## Histone-binding protein RBBP4 (rbbp4), Danio rerio

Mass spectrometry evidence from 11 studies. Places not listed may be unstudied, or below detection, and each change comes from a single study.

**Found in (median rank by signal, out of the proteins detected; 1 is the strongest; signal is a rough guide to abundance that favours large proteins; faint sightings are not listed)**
  retina	#220 of 1300 (1 study)
  larva	#290 of 1100 (2 studies, 260 to 320)
  brain	#290 of 800 (1 study)
  eye	#600 of 2700 (1 study)
  larval trunk	#980 of 5700 (1 study)
  PAC2 cells	#1100 of 6400 (1 study)
  sperm	#940 of 4700 (1 study)
  endothelial cells	#670 of 2000 (1 study)
  ventricle	#1600 of 5000 (1 study)
  atrium	#1700 of 5300 (1 study)
  liver	#2600 of 5200 (1 study)

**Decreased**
  zebrafish PAC2 embryonic cell line cultured cells | day 28 (late stationary phase) vs day 4 (early exponential phase) | 2.3-fold (n=3)
  zebrafish PAC2 embryonic cell line cultured cells | day 18 (early stationary phase) vs day 7 (mid-exponential phase) | 1.9-fold (n=3)